## Serum proteome of women with uncomplicated pregnancies in the first trimester

Serum was collected in the first trimester from pregnant women whose pregnancies went on to be uncomplicated. It was digested with trypsin and measured by label-free data-independent acquisition mass spectrometry. These women served as controls in a study searching for early serum markers of preeclampsia.

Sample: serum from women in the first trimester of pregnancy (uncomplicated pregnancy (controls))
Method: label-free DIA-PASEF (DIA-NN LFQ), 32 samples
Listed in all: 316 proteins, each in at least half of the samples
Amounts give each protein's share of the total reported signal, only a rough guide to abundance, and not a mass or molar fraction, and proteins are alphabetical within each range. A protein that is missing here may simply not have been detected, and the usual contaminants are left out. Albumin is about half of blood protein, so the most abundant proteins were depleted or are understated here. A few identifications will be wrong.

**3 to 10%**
Gene name	Protein
A2M	Alpha-2-macroglobulin
ALB	Albumin
APOA1	Apolipoprotein A-I
SERPINA1	Alpha-1-antitrypsin
TF	Serotransferrin

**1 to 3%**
Symbol	Protein
APOA2	Apolipoprotein A-II
C3	Complement C3
C4B	Complement C4-B
CFH	Complement factor H
CP	Ceruloplasmin
GC	Vitamin D-binding protein
HP	Haptoglobin
HPX	Hemopexin
IGHA1	Immunoglobulin heavy constant alpha 1
IGHG1	Immunoglobulin heavy constant gamma 1
IGHG3	Immunoglobulin heavy constant gamma 3
IGHM	Immunoglobulin heavy constant mu
IGKC	Immunoglobulin kappa constant
ITIH2	Inter-alpha-trypsin inhibitor heavy chain H2
KNG1	Kininogen-1
ORM1	Alpha-1-acid glycoprotein 1
SERPINA3	Alpha-1-antichymotrypsin
VTN	Vitronectin

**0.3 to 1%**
Symbol	Protein name
A1BG	Alpha-1B-glycoprotein
AFM	Afamin
AGT	Angiotensinogen
AHSG	Alpha-2-HS-glycoprotein
AMBP	Protein AMBP
APOA4	Apolipoprotein A-IV
APOB	Apolipoprotein B-100
APOC1	Apolipoprotein C-I
APOC3	Apolipoprotein C-III
APOD	Apolipoprotein D
APOE	Apolipoprotein E
APOH	Beta-2-glycoprotein 1
C4BPA	C4b-binding protein alpha chain
C9	Complement component C9
CD5L	CD5 antigen-like
CFB	Complement factor B
CLU	Clusterin
F2	Prothrombin
FN1	Fibronectin
GSN	Gelsolin
HABP2	Factor VII-activating protease
HRG	Histidine-rich glycoprotein
IGHG2	Immunoglobulin heavy constant gamma 2
IGHV3-15	Immunoglobulin heavy variable 3-15
IGHV3-30-3	Immunoglobulin heavy variable 3-30-3
IGKV2D-29	Immunoglobulin kappa variable 2D-29
IGKV3-11	Immunoglobulin kappa variable 3-11
IGKV4-1	Immunoglobulin kappa variable 4-1
IGLC2/IGLC3	Immunoglobulin lambda constant 2
IGLL5	Immunoglobulin lambda-like polypeptide 5
IGLV3-21	Immunoglobulin lambda variable 3-21
ITIH1	Inter-alpha-trypsin inhibitor heavy chain H1
ITIH4	Inter-alpha-trypsin inhibitor heavy chain H4
JCHAIN	Immunoglobulin J chain
LRG1	Leucine-rich alpha-2-glycoprotein
ORM2	Alpha-1-acid glycoprotein 2
P0DOX7	Immunoglobulin kappa light chain
PLG	Plasminogen
PON1	Serum paraoxonase/arylesterase 1
PSG9	Pregnancy-specific beta-1-glycoprotein 9
PZP	Pregnancy zone protein
SERPINC1	Antithrombin-III
SERPIND1	Heparin cofactor 2
SERPING1	Plasma protease C1 inhibitor

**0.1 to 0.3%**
Symbol	Description
APCS	Serum amyloid P-component
APOC2	Apolipoprotein C-II
APOL1	Apolipoprotein L1
APOM	Apolipoprotein M
AZGP1	Zinc-alpha-2-glycoprotein
C1QA	Complement C1q subcomponent subunit A
C1QB	Complement C1q subcomponent subunit B
C1QC	Complement C1q subcomponent subunit C
C1R	Complement C1r subcomponent
C1S	Complement C1s subcomponent
C2	Complement C2
C4A	Complement C4-A
C4BPB	C4b-binding protein beta chain
C5	Complement C5
C6	Complement component C6
C7	Complement component C7
C8A	Complement component C8 alpha chain
C8B	Complement component C8 beta chain
C8G	Complement component C8 gamma chain
CFHR5	Complement factor H-related protein 5
CFI	Complement factor I
CPN2	Carboxypeptidase N subunit 2
F12	Coagulation factor XII
FETUB	Fetuin-B
FGA	Fibrinogen alpha chain
HBA1	Hemoglobin subunit alpha
HPR	Haptoglobin-related protein
IGFALS	Insulin-like growth factor-binding protein complex acid labile subunit
IGHA2	Immunoglobulin heavy constant alpha 2
IGHV2-70D	Immunoglobulin heavy variable 2-70D
IGHV3-49	Immunoglobulin heavy variable 3-49
IGHV3-7	Immunoglobulin heavy variable 3-7
IGHV4-34	Immunoglobulin heavy variable 4-34
IGHV5-51	Immunoglobulin heavy variable 5-51
IGHV6-1	Immunoglobulin heavy variable 6-1
IGKV2D-30	Immunoglobulin kappa variable 2D-30
IGKV3-20	Immunoglobulin kappa variable 3-20
IGLV1-47	Immunoglobulin lambda variable 1-47
IGLV3-10	Immunoglobulin lambda variable 3-10
IGLV3-19	Immunoglobulin lambda variable 3-19
IGLV6-57	Immunoglobulin lambda variable 6-57
IGLV7-46	Immunoglobulin lambda variable 7-46
IGLV8-61	Immunoglobulin lambda variable 8-61
ITIH3	Inter-alpha-trypsin inhibitor heavy chain H3
KLKB1	Plasma kallikrein
LBP	Lipopolysaccharide-binding protein
LUM	Lumican
P0DOX2	Immunoglobulin alpha-2 heavy chain
PF4V1	Platelet factor 4 variant
PGLYRP2	N-acetylmuramoyl-L-alanine amidase
PPBP	Platelet basic protein
PROS1	Vitamin K-dependent protein S
RBP4	Retinol-binding protein 4
SAA4	Serum amyloid A-4 protein
SERPINA4	Kallistatin
SERPINA6	Corticosteroid-binding globulin
SERPINA7	Thyroxine-binding globulin
SERPINF1	Pigment epithelium-derived factor
SERPINF2	Alpha-2-antiplasmin
SHBG	Sex hormone-binding globulin
TGFBI	Transforming growth factor-beta-induced protein ig-h3
TTR	Transthyretin

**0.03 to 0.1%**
Gene	Description
ACTB/ACTG1	Actin, cytoplasmic 1
ACTN4	Alpha-actinin-4
ADIPOQ	Adiponectin
APOF	Apolipoprotein F
ATRN	Attractin
AXDND1	Axonemal dynein light chain domain-containing protein 1
BCHE	Cholinesterase
BTD	Biotinidase
C1RL	Complement C1r subcomponent-like protein
CD14	Monocyte differentiation antigen CD14
CFHR2	Complement factor H-related protein 2
CFP	Properdin
CHD6	Chromodomain-helicase-DNA-binding protein 6
CLEC3B	Tetranectin
CNDP1	Beta-Ala-His dipeptidase
CPB2	Carboxypeptidase B2
CPN1	Carboxypeptidase N catalytic chain
CRP	C-reactive protein
ECM1	Extracellular matrix protein 1
ENPP2	Autotaxin
F10	Coagulation factor X
F13B	Coagulation factor XIII B chain
F5	Coagulation factor V
F9	Coagulation factor IX
FBLN1	Fibulin-1
FCGR3A	Low affinity immunoglobulin gamma Fc region receptor III-A
FCN3	Ficolin-3
GP1BA	Platelet glycoprotein Ib alpha chain
GPLD1	Phosphatidylinositol-glycan-specific phospholipase D
GPX3	Glutathione peroxidase 3
HGFAC	Hepatocyte growth factor activator serine protease
IGFBP3	Insulin-like growth factor-binding protein 3
IGHG4	Immunoglobulin heavy constant gamma 4
IGHV1-2	Immunoglobulin heavy variable 1-2
IGHV1-46	Immunoglobulin heavy variable 1-46
IGHV3-23	Immunoglobulin heavy variable 3-23
IGHV3-64D	Immunoglobulin heavy variable 3-64D
IGKV1-17	Immunoglobulin kappa variable 1-17
IGKV1-27	Immunoglobulin kappa variable 1-27
IGKV1-39/IGKV1D-39	Immunoglobulin kappa variable 1-39
IGKV1-5	Immunoglobulin kappa variable 1-5
IGKV2D-24	Probable non-functional immunoglobulin kappa variable 2D-24
IGKV3D-15	Immunoglobulin kappa variable 3D-15
IGKV3D-20	Immunoglobulin kappa variable 3D-20
IGLV3-27	Immunoglobulin lambda variable 3-27
IGLV3-9	Immunoglobulin lambda variable 3-9
LCAT	Phosphatidylcholine-sterol acyltransferase
LCP1	Plastin-2
LGALS3BP	Galectin-3-binding protein
LPA	Apolipoprotein(a)
MST1	Hepatocyte growth factor-like protein
PLTP	Phospholipid transfer protein
PON3	Serum paraoxonase/lactonase 3
PRG2	Bone marrow proteoglycan
PROC	Vitamin K-dependent protein C
PROZ	Vitamin K-dependent protein Z
PSG1	Pregnancy-specific beta-1-glycoprotein 1
PSG3	Pregnancy-specific beta-1-glycoprotein 3
PSG4	Pregnancy-specific beta-1-glycoprotein 4
QSOX1	Sulfhydryl oxidase 1
SAA1	Serum amyloid A-1 protein
SCRN3	Secernin-3
SELENOP	Selenoprotein P
SELL	L-selectin
SERPINA10	Protein Z-dependent protease inhibitor
SPARC	SPARC
THBS1	Thrombospondin-1
VWF	von Willebrand factor

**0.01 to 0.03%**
Gene name	Protein
ADAMTS13	A disintegrin and metalloproteinase with thrombospondin motifs 13
ANG	Angiogenin
APMAP	Adipocyte plasma membrane-associated protein
APOC4	Apolipoprotein C-IV
B2M	Beta-2-microglobulin
CA1	Carbonic anhydrase 1
CAMP	Cathelicidin antimicrobial peptide
CDH5	Cadherin-5
CETP	Cholesteryl ester transfer protein
CFD	Complement factor D
CFHR4	Complement factor H-related protein 4
CGB3/CGB7/CGB2	Choriogonadotropin subunit beta 3
CHL1	Neural cell adhesion molecule L1-like protein
COLEC11	Collectin-11
COMP	Cartilage oligomeric matrix protein
CRISP3	Cysteine-rich secretory protein 3
CRTAC1	Cartilage acidic protein 1
CST3	Cystatin-C
EFEMP1	EGF-containing fibulin-like extracellular matrix protein 1
F11	Coagulation factor XI
F13A1	Coagulation factor XIII A chain
FCGBP	IgGFc-binding protein
FCN2	Ficolin-2
FGB	Fibrinogen beta chain
FGG	Fibrinogen gamma chain
GP5	Platelet glycoprotein V
HBD	Hemoglobin subunit delta
HSPA5	Endoplasmic reticulum chaperone BiP
IGF2	Insulin-like growth factor 2
IGHD	Immunoglobulin heavy constant delta
IGHV3-64	Immunoglobulin heavy variable 3-64
IGHV3-72	Immunoglobulin heavy variable 3-72
IGHV3-9/IGHV3-43D	Immunoglobulin heavy variable 3-9
IGKV1-16	Immunoglobulin kappa variable 1-16
IGKV2-28/IGKV2D-28	Immunoglobulin kappa variable 2-28
IGKV6-21	Immunoglobulin kappa variable 6-21
IGLV1-51	Immunoglobulin lambda variable 1-51
IGLV3-1	Immunoglobulin lambda variable 3-1
IGLV3-12	Immunoglobulin lambda variable 3-12
IGLV5-45	Immunoglobulin lambda variable 5-45
IGLV9-49	Immunoglobulin lambda variable 9-49
IL1RAP	Interleukin-1 receptor accessory protein
INHBC	Inhibin beta C chain
KMT2D	Histone-lysine N-methyltransferase 2D
LDHB	L-lactate dehydrogenase B chain
LTF	Lactotransferrin
LYVE1	Lymphatic vessel endothelial hyaluronic acid receptor 1
LYZ	Lysozyme C
MAN1A1	Mannosyl-oligosaccharide 1,2-alpha-mannosidase IA
MASP1	Mannan-binding lectin serine protease 1
MASP2	Mannan-binding lectin serine protease 2
MBL2	Mannose-binding protein C
MMP9	Matrix metalloproteinase-9
MMRN1	Multimerin-1
NOTUM	Palmitoleoyl-protein carboxylesterase NOTUM
P0DOX3	Immunoglobulin delta heavy chain
P0DOX5	Immunoglobulin gamma-1 heavy chain
PCYOX1	Prenylcysteine oxidase 1
PFN1	Profilin-1
PIGR	Polymeric immunoglobulin receptor
PRDX2	Peroxiredoxin-2
PRG4	Proteoglycan 4
PSG2	Pregnancy-specific beta-1-glycoprotein 2
SERPINA11	Serpin A11
SERPINA5	Plasma serine protease inhibitor
SPP2	Secreted phosphoprotein 24
TFRC	Transferrin receptor protein 1
TNXB	Tenascin-X
VASN	Vasorin

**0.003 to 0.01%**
Gene	Name
ALCAM	CD166 antigen
ANPEP	Aminopeptidase N
CA2	Carbonic anhydrase 2
CD163	Scavenger receptor cysteine-rich type 1 protein M130
CDH13	Cadherin-13
CFL1	Cofilin-1
COL6A3	Collagen alpha-3(VI) chain
CSH1/CSH2	Chorionic somatomammotropin hormone 1
DBH	Dopamine beta-hydroxylase
F7	Coagulation factor VII
FLNA	Filamin-A
FSTL1	Follistatin-related protein 1
GLIPR2	Golgi-associated plant pathogenesis-related protein 1
H4C1	Histone H4
HBG1/HBG2	Hemoglobin subunit gamma-1
HLA-A	HLA class I histocompatibility antigen, A alpha chain
HPSE	Heparanase
ICAM2	Intercellular adhesion molecule 2
IGFBP2	Insulin-like growth factor-binding protein 2
IGKV1-8	Immunoglobulin kappa variable 1-8
ISM2	Isthmin-2
ITLN1	Intelectin-1
LAMP2	Lysosome-associated membrane glycoprotein 2
LCN2	Neutrophil gelatinase-associated lipocalin
LILRA3	Leukocyte immunoglobulin-like receptor subfamily A member 3
LTBP1	Latent-transforming growth factor beta-binding protein 1
MCAM	Cell surface glycoprotein MUC18
MMP2	72 kDa type IV collagenase
NID1	Nidogen-1
PAPPA	Pappalysin-1
PCOLCE	Procollagen C-endopeptidase enhancer 1
PI16	Peptidase inhibitor 16
POSTN	Periostin
PPIA	Peptidyl-prolyl cis-trans isomerase A
PSG11	Pregnancy-specific beta-1-glycoprotein 11
TAGLN2	Transgelin-2
THBS4	Thrombospondin-4
TLN1	Talin-1
TPM4	Tropomyosin alpha-4 chain
UBB/UBC/RPS27A/…	Polyubiquitin-B
VCAM1	Vascular cell adhesion protein 1
VNN1	Pantetheinase
YWHAZ	14-3-3 protein zeta/delta

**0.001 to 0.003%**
Gene name	Protein name
ADGRF5	Adhesion G protein-coupled receptor F5
BPIFB1	BPI fold-containing family B member 1
IGHV2-5	Immunoglobulin heavy variable 2-5
KRTDAP	Keratinocyte differentiation-associated protein
NCAM1	Neural cell adhesion molecule 1
SOD3	Extracellular superoxide dismutase [Cu-Zn]
ZYX	Zyxin

The most abundant proteins are classical plasma proteins made mostly by the liver, including albumin, apolipoprotein A-I, transferrin, alpha-2-macroglobulin and alpha-1-antitrypsin, together with complement C3 and immunoglobulins.